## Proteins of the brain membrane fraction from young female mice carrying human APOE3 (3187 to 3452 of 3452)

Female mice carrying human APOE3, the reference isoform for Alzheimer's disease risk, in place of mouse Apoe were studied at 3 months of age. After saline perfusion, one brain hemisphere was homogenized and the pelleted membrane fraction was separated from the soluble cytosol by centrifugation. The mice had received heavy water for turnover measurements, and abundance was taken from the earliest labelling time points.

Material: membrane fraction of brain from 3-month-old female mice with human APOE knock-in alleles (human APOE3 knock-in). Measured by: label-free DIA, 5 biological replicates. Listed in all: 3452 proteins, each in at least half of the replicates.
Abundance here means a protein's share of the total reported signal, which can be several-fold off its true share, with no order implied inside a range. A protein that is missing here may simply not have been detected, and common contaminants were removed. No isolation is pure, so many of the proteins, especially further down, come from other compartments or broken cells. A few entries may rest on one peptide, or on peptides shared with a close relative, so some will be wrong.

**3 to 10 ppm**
gene_name,name,known_location
Abca7,ATP-binding cassette sub-family A member 7,cell membrane and Golgi
Abraxas2,BRISC complex subunit Abraxas 2,cytoplasm and nucleus
Acbd6,Acyl-CoA-binding domain-containing protein 6,cytoplasm and nucleus
Acox3,Peroxisomal acyl-coenzyme A oxidase 3,peroxisome
Acss2,"Acetyl-coenzyme A synthetase, cytoplasmic",cytoplasm and cytosol
Actl6b,Actin-like protein 6B,nucleus
Adar,Double-stranded RNA-specific adenosine deaminase,cytoplasm and nucleus
Agps,"Alkyldihydroxyacetonephosphate synthase, peroxisomal",peroxisome
Akr1e2,"1,5-anhydro-D-fructose reductase",cytoplasm
Alad,Delta-aminolevulinic acid dehydratase,cytoplasm and cytosol
Ampd2,AMP deaminase 2,
Apeh,Acylamino-acid-releasing enzyme,cytoplasm
Arfgef1,Brefeldin A-inhibited guanine nucleotide-exchange protein 1,cytoplasm and perinuclear region
Armcx3,Armadillo repeat-containing X-linked protein 3,mitochondrion and cytoplasm
Aspscr1,Tether containing UBX domain for GLUT4,endomembrane system and endoplasmic reticulum
Atp5if1,"ATPase inhibitor, mitochondrial",mitochondrion
Atrx,Transcriptional regulator ATRX,nucleus and chromosome
Bag1,BAG family molecular chaperone regulator 1,nucleus and cytoplasm
Bola1,BolA-like protein 1,mitochondrion
Borcs6,BLOC-1-related complex subunit 6,lysosome
C1ql3,Complement C1q-like protein 3,secreted
Camk2n1,Calcium/calmodulin-dependent protein kinase II inhibitor 1,synapse and cell projection
Capn1,Calpain-1 catalytic subunit,cytoplasm and cell membrane
Cbx5,Chromobox protein homolog 5,nucleus and chromosome
Ccdc90b,"Coiled-coil domain-containing protein 90B, mitochondrial",mitochondrion
Cdc42ep2,Cdc42 effector protein 2,endomembrane system and cytoplasm
Cdk5r2,Cyclin-dependent kinase 5 activator 2,cell membrane
Chchd1,Small ribosomal subunit protein mS37,mitochondrion and nucleus
Chrm2,Muscarinic acetylcholine receptor M2,cell membrane and postsynaptic cell membrane
Clptm1l,Lipid scramblase CLPTM1L,endoplasmic reticulum
Cnnm3,Metal transporter CNNM3,cell membrane
Cntn3,Contactin-3,cell membrane
Cntnap5a,Contactin-associated protein like 5-1,membrane
Col18a1,Collagen alpha-1(XVIII) chain,secreted and extracellular space
Commd5,COMM domain-containing protein 5,nucleus and cytoplasm
Cops7b,COP9 signalosome complex subunit 7b,cytoplasm and nucleus
Cpne3,Copine-3,nucleus and cytoplasm
Cracd,Capping protein-inhibiting regulator of actin dynamics,cytoplasm and cytosol
Creld1,Protein disulfide isomerase Creld1,membrane
Cspg4,Chondroitin sulfate proteoglycan 4,cell membrane and apical cell membrane
Cstf3,Cleavage stimulation factor subunit 3,nucleus
Dcc,Netrin receptor DCC,membrane
Ddc,Aromatic-L-amino-acid decarboxylase,
Ddhd1,Phospholipase DDHD1,cytoplasm
Dennd1a,DENN domain-containing protein 1A,cytoplasmic vesicle and clathrin-coated vesicle membrane
Denr,Density-regulated protein,cytoplasm
Dgat1,Diacylglycerol O-acyltransferase 1,endoplasmic reticulum
Dhx30,ATP-dependent RNA helicase DHX30,cytoplasm and mitochondrion
Dis3l2,DIS3-like exonuclease 2,cytoplasm and p-body
Dmac1,Distal membrane-arm assembly complex protein 1,mitochondrion
Dtd2,D-aminoacyl-tRNA deacylase 2,cytoplasm
Dtx3,Probable E3 ubiquitin-protein ligase DTX3,cytoplasm
Dync2i2,Cytoplasmic dynein 2 intermediate chain 2,cytoplasm and cytoskeleton
Eefsec,Selenocysteine-specific elongation factor,cytoplasm and nucleus
Egfr,Epidermal growth factor receptor,cell membrane and endoplasmic reticulum
Elp2,Elongator complex protein 2,cytoplasm and nucleus
Elp4,Elongator complex protein 4,cytoplasm and nucleus
Emc10,ER membrane protein complex subunit 10,secreted and endoplasmic reticulum
Entpd3,Ectonucleoside triphosphate diphosphohydrolase 3,cell membrane
Ephb1,Ephrin type-B receptor 1,cell membrane and early endosome membrane
Ergic3,Endoplasmic reticulum-Golgi intermediate compartment protein 3,endoplasmic reticulum and Golgi
Fam107b,Protein FAM107B,
Fam20b,Glycosaminoglycan xylosylkinase,Golgi
Fen1,Flap endonuclease 1,nucleus and nucleolus
Fga,Fibrinogen alpha chain,secreted
Fn1,Fibronectin,secreted and extracellular space
Fnbp1l,Formin-binding protein 1-like,cytoplasm and cytoskeleton
Fnta,Protein farnesyltransferase/geranylgeranyltransferase type-1 subunit alpha,
Frs3,Fibroblast growth factor receptor substrate 3,membrane
Gfra2,GDNF family receptor alpha-2,cell membrane
Ggct,Gamma-glutamylcyclotransferase,
Gjb1,Gap junction beta-1 protein,cell membrane and cell junction
Gjc2,Gap junction gamma-2 protein,cell membrane and cell junction
Glcci1,Glucocorticoid-induced transcript 1 protein,
Golga3,Golgin subfamily A member 3,cytoplasm and Golgi
Gramd4,GRAM domain-containing protein 4,mitochondrion and endoplasmic reticulum
Grm8,Metabotropic glutamate receptor 8,cell membrane
Gtf3c4,General transcription factor 3C polypeptide 4,nucleus
Hecw1,E3 ubiquitin-protein ligase HECW1,cytoplasm
Higd1a,"HIG1 domain family member 1A, mitochondrial",mitochondrion
Hsd17b7,3-keto-steroid reductase/17-beta-hydroxysteroid dehydrogenase 7,endoplasmic reticulum
Irs2,Insulin receptor substrate 2,cytoplasm and cytosol
Islr2,Immunoglobulin superfamily containing leucine-rich repeat protein 2,cell membrane
Itch,E3 ubiquitin-protein ligase Itchy,cell membrane and cytoplasm
Kcnq3,Potassium voltage-gated channel subfamily KQT member 3,cell membrane
Kif3a,Kinesin-like protein KIF3A,cytoplasm and cytoskeleton
Kif5a,Kinesin heavy chain isoform 5A,cytoplasm and perinuclear region
Kifap3,Kinesin-associated protein 3,
Kit,Mast/stem cell growth factor receptor Kit,cell membrane and cytoplasm
Klc4,Kinesin light chain 4,cytoplasm and cytoskeleton
Larp6,La-related protein 6,cytoplasm and nucleus
Lmbrd1,Lysosomal cobalamin transport escort protein LMBD1,endoplasmic reticulum and lysosome
Lpp,Lipoma-preferred partner homolog,nucleus and cytoplasm
Lrfn5,Leucine-rich repeat and fibronectin type-III domain-containing protein 5,membrane
Lrrc8b,Volume-regulated anion channel subunit LRRC8B,cell membrane and endoplasmic reticulum
Lysmd1,LysM and putative peptidoglycan-binding domain-containing protein 1,
Map2k6,Dual specificity mitogen-activated protein kinase kinase 6,nucleus and cytoplasm
Map4k2,Mitogen-activated protein kinase kinase kinase kinase 2,cytoplasm and basolateral cell membrane
Map9,Microtubule-associated protein 9,cytoplasm and cytoskeleton
Matk,Megakaryocyte-associated tyrosine-protein kinase,cytoplasm and membrane
Mdp1,Magnesium-dependent phosphatase 1,
Mindy2,Ubiquitin carboxyl-terminal hydrolase MINDY-2,
Mms19,MMS19 nucleotide excision repair protein homolog,nucleus and cytoplasm
Mrpl28,Large ribosomal subunit protein bL28m,mitochondrion
Mrpl53,Large ribosomal subunit protein mL53,mitochondrion
Mrps14,Small ribosomal subunit protein uS14m,mitochondrion
Mrps25,Small ribosomal subunit protein mS25,mitochondrion
Mrps31,Small ribosomal subunit protein mS31,mitochondrion
Mrps7,Small ribosomal subunit protein uS7m,mitochondrion
Mrtfa,Myocardin-related transcription factor A,cytoplasm and nucleus
Mtres1,Mitochondrial transcription rescue factor 1,mitochondrion
Mtss1,Protein MTSS 1,cytoplasm and cytoskeleton
Mtus2,Microtubule-associated tumor suppressor candidate 2 homolog,cytoplasm and cytoskeleton
Mvb12b,Multivesicular body subunit 12B,endosome and late endosome membrane
Mvp,Major vault protein,cytoplasm and nucleus
Naa30,N-alpha-acetyltransferase 30,cytoplasm and nucleus
Naga,Alpha-N-acetylgalactosaminidase,lysosome
Nampt,Nicotinamide phosphoribosyltransferase,nucleus and cytoplasm
Ndfip2,NEDD4 family-interacting protein 2,endosome membrane and Golgi
Nfix,Nuclear factor 1 X-type,nucleus
Nipa1,Magnesium transporter NIPA1,cell membrane and early endosome
Nos1,Nitric oxide synthase 1,cell membrane and sarcolemma
Nrp1,Neuropilin-1,mitochondrion and cell membrane
Nt5c2,Cytosolic purine 5'-nucleotidase,cytoplasm and cytosol
Nudcd3,NudC domain-containing protein 3,
Nudt2,Bis(5'-nucleosyl)-tetraphosphatase [asymmetrical],
Nup160,Nuclear pore complex protein Nup160,nucleus and nuclear pore complex
Nup188,Nucleoporin NUP188,nucleus and nuclear pore complex
Nyap2,Neuronal tyrosine-phosphorylated phosphoinositide-3-kinase adapter 2,
Otud7b,OTU domain-containing protein 7B,cytoplasm and nucleus
P0C913,Overexpressed in colon carcinoma 1 protein homolog,
P2rx7,P2X purinoceptor 7,cell membrane
Pals1,Protein PALS1,Golgi and cell membrane
Pam16,Mitochondrial import inner membrane translocase subunit TIM16,mitochondrion
Pars2,"Probable proline--tRNA ligase, mitochondrial",mitochondrion
Paxbp1,PAX3- and PAX7-binding protein 1,nucleus
Pbx1,Pre-B-cell leukemia transcription factor 1,nucleus
Pcnx3,Pecanex-like protein 3,membrane
Penk,Proenkephalin-A,cytoplasmic vesicle and secretory vesicle
Pex19,Peroxisomal biogenesis factor 19,cytoplasm and peroxisome
Phka1,"Phosphorylase b kinase regulatory subunit alpha, skeletal muscle isoform",cell membrane
Phldb1,Pleckstrin homology-like domain family B member 1,
Pitpnb,Phosphatidylinositol transfer protein beta isoform,Golgi and endoplasmic reticulum
Pnpla6,Patatin-like phospholipase domain-containing protein 6,endoplasmic reticulum
Poldip3,Polymerase delta-interacting protein 3,nucleus and cytoplasm
Polr2a,DNA-directed RNA polymerase II subunit RPB1,nucleus and cytoplasm
Ppp1r12b,Protein phosphatase 1 regulatory subunit 12B,cytoplasm and cytoskeleton
Ppp6r3,Serine/threonine-protein phosphatase 6 regulatory subunit 3,cytoplasm and nucleus
Prdx4,Peroxiredoxin-4,cytoplasm and endoplasmic reticulum
Prepl,Prolyl endopeptidase-like,cytoplasm and cytosol
Prpf31,U4/U6 small nuclear ribonucleoprotein Prp31,nucleus and cajal body
Psme2,Proteasome activator complex subunit 2,
Ptges3,Prostaglandin E synthase 3,cytoplasm
Ptgfrn,Prostaglandin F2 receptor negative regulator,endoplasmic reticulum and Golgi
Ptpn1,Tyrosine-protein phosphatase non-receptor type 1,endoplasmic reticulum
Ptpn2,Tyrosine-protein phosphatase non-receptor type 2,endoplasmic reticulum and nucleus
Q9CPS8,Small membrane A-kinase anchor protein,cell membrane
Q9CYS6,Uncharacterized protein C2orf72 homolog,
Rab44,Ras-related protein Rab-44,cell membrane
Rabep1,Rab GTPase-binding effector protein 1,cytoplasm and early endosome
Ranbp3,Ran-binding protein 3,cytoplasm and nucleus
Rbfox3,RNA binding protein fox-1 homolog 3,nucleus and cytoplasm
Rnf34,E3 ubiquitin-protein ligase RNF34,cell membrane and endomembrane system
Rnpep,Aminopeptidase B,secreted
Rpl35,Large ribosomal subunit protein uL29,cytoplasm
Rps29,Small ribosomal subunit protein uS14,cytoplasm and cytosol
S100a5,Protein S100-A5,
Sdf2,Stromal cell-derived factor 2,secreted
Sec31a,Protein transport protein Sec31A,cytoplasm and cytoplasmic vesicle
Sec63,Translocation protein SEC63 homolog,endoplasmic reticulum
Sema4b,Semaphorin-4B,membrane
Setd3,Actin-histidine N-methyltransferase,cytoplasm and nucleus
Sf3b6,Splicing factor 3B subunit 6,nucleus
Sgtb,Small glutamine-rich tetratricopeptide repeat-containing protein beta,
Slc14a1,Urea transporter 1,cell membrane and basolateral cell membrane
Slc35f1,Solute carrier family 35 member F1,cytoplasmic vesicle and secretory vesicle
Slc35f3,Solute carrier family 35 member F3,membrane
Sltm,SAFB-like transcription modulator,nucleus
Smg8,Nonsense-mediated mRNA decay factor SMG8,
Sntb1,Beta-1-syntrophin,cell membrane and sarcolemma
Snx7,Sorting nexin-7,early endosome membrane
Sorbs3,Vinexin,cell junction and focal adhesion
Spata2,Spermatogenesis-associated protein 2,cytoplasm and nucleus
Spry2,Protein sprouty homolog 2,cytoplasm and cytoskeleton
Srpk1,SRSF protein kinase 1,cytoplasm and nucleus
Srpra,Signal recognition particle receptor subunit alpha,endoplasmic reticulum
Stat3,Signal transducer and activator of transcription 3,cytoplasm and nucleus
Stmn3,Stathmin-3,Golgi and cell projection
Strip2,Striatin-interacting proteins 2,cytoplasm
Stx5,Syntaxin-5,endoplasmic reticulum and Golgi
Syap1,Synapse-associated protein 1,cytoplasm and perinuclear region
Synpo2,Synaptopodin-2,nucleus and cytoplasm
Synpr,Synaptoporin,cytoplasmic vesicle and secretory vesicle
Tbc1d17,TBC1 domain family member 17,cytoplasmic vesicle and autophagosome
Tbk1,Serine/threonine-protein kinase TBK1,cytoplasm
Tbl1xr1,F-box-like/WD repeat-containing protein TBL1XR1,nucleus
Tbr1,T-box brain protein 1,nucleus
Th,Tyrosine 3-monooxygenase,cytoplasm and perinuclear region
Tigar,"Fructose-2,6-bisphosphatase TIGAR",cytoplasm and nucleus
Timmdc1,"Complex I assembly factor TIMMDC1, mitochondrial",mitochondrion
Tktl1,Transketolase-like protein 1,cytoplasm
Tmem167a,Protein kish-A,Golgi
Tmem175,Endosomal/lysosomal proton channel TMEM175,endosome membrane and lysosome
Tmem245,Transmembrane protein 245,membrane
Tmem63a,Mechanosensitive cation channel TMEM63A,lysosome and early endosome membrane
Tomm7,Mitochondrial import receptor subunit TOM7 homolog,mitochondrion
Tor1aip1,Torsin-1A-interacting protein 1,nucleus
Tprn,Taperin,cell projection and stereocilium
Trip12,E3 ubiquitin-protein ligase TRIP12,nucleus and nucleoplasm
Ttc9,Tetratricopeptide repeat protein 9A,
Tubgcp6,Gamma-tubulin complex component 6,cytoplasm and cytoskeleton
Uba6,Ubiquitin-like modifier-activating enzyme 6,
Ube4b,Ubiquitin conjugation factor E4 B,cytoplasm and nucleus
Uchl5,Ubiquitin carboxyl-terminal hydrolase isozyme L5,cytoplasm and nucleus
Ucp3,Putative mitochondrial transporter UCP3,mitochondrion
Usp24,Ubiquitin carboxyl-terminal hydrolase 24,
Usp47,Ubiquitin carboxyl-terminal hydrolase 47,cytoplasm
Usp8,Ubiquitin carboxyl-terminal hydrolase 8,cytoplasm and nucleus
Vezt,Vezatin,cell membrane and cell projection
Wars2,"Tryptophan--tRNA ligase, mitochondrial",mitochondrion
Washc2,WASH complex subunit 2,early endosome membrane and cell membrane
Wdr82,WD repeat-containing protein 82,nucleus and chromosome
Wwc1,Protein KIBRA,cytoplasm and perinuclear region
Wwox,WW domain-containing oxidoreductase,cytoplasm and nucleus
Xrn1,5'-3' exoribonuclease 1,cytoplasm
Ybx3,Y-box-binding protein 3,cytoplasm and nucleus
Ythdf1,YTH domain-containing family protein 1,cytoplasm and p-body
Ythdf3,YTH domain-containing family protein 3,cytoplasm and cytosol
Zc3h14,Zinc finger CCCH domain-containing protein 14,nucleus
Zc3h18,Zinc finger CCCH domain-containing protein 18,nucleus
Zdhhc17,Palmitoyltransferase ZDHHC17,Golgi and cytoplasmic vesicle membrane
Znfx1,NFX1-type zinc finger-containing protein 1,mitochondrion and cytoplasm

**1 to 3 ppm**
gene,description,known_location
Bcl7a,B-cell CLL/lymphoma 7 protein family member A,
Camlg,Guided entry of tail-anchored proteins factor CAMLG,endoplasmic reticulum
Caskin2,Caskin-2,cytoplasm
Cdkn1b,Cyclin-dependent kinase inhibitor 1B,nucleus and cytoplasm
Clec16a,Protein CLEC16A,endosome membrane and lysosome
Cplx3,Complexin-3,synapse and cell membrane
Fam174a,Membrane protein FAM174A,membrane
Golga5,Golgin subfamily A member 5,Golgi
Gprasp2,G-protein coupled receptor-associated sorting protein 2,
Hax1,HCLS1-associated protein X-1,mitochondrion and endoplasmic reticulum
Higd2a,HIG1 domain family member 2A,mitochondrion
Ints3,Integrator complex subunit 3,nucleus and cytoplasm
Ipo4,Importin-4,cytoplasm and nucleus
Marcksl1,MARCKS-related protein,cytoplasm and cytoskeleton
Mlip,Muscular LMNA-interacting protein,nucleus and pml body
Mrpl2,Large ribosomal subunit protein uL2m,mitochondrion
Nr3c1,Glucocorticoid receptor,cytoplasm and nucleus
Pcnp,PEST proteolytic signal-containing nuclear protein,nucleus
Pip5k1a,Phosphatidylinositol 4-phosphate 5-kinase type-1 alpha,cell membrane and cytoplasm
Pld1,Phospholipase D1,cytoplasm and perinuclear region
Ptgs1,Prostaglandin G/H synthase 1,microsome membrane and endoplasmic reticulum
Pxmp2,Peroxisomal membrane protein 2,peroxisome
Skic8,Superkiller complex protein 8,nucleus and cytoplasm
Slc6a2,Sodium-dependent noradrenaline transporter,cell membrane and cell projection
Sos1,Son of sevenless homolog 1,
Sphkap,A-kinase anchor protein SPHKAP,cytoplasm
Szt2,KICSTOR complex protein SZT2,lysosome and peroxisome
Vps37a,Vacuolar protein sorting-associated protein 37A,late endosome membrane and nucleus
Wdr81,WD repeat-containing protein 81,early endosome membrane and late endosome membrane

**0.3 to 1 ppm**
symbol,name,known_location
Acvr1b,Activin receptor type-1B,cell membrane
Hmgn1,Non-histone chromosomal protein HMG-14,nucleus and cytoplasm
Mxra7,Matrix-remodeling-associated protein 7,membrane
Nexn,Nexilin,cytoplasm and cytoskeleton
Smap,Small acidic protein,